== SCY1 like pseudokinase 3 (Scyl3) in Rattus norvegicus [D3ZK09] ==

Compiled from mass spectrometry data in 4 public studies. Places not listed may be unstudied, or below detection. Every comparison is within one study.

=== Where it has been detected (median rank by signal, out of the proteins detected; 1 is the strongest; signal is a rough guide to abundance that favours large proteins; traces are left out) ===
  bone marrow mesenchymal stromal cells  #3900 of 7300 (1 study)
  NR8383 cells  #3700 of 6000 (1 study)
  cultured neuronal cells  #4200 of 6300 (1 study)
  INS-1E cells  #6000 of 10000 (1 study)

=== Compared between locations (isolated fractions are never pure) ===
  membrane fraction vs total lysate, in Rattus norvegicus INS-1E cells: 1.7x higher (n=3)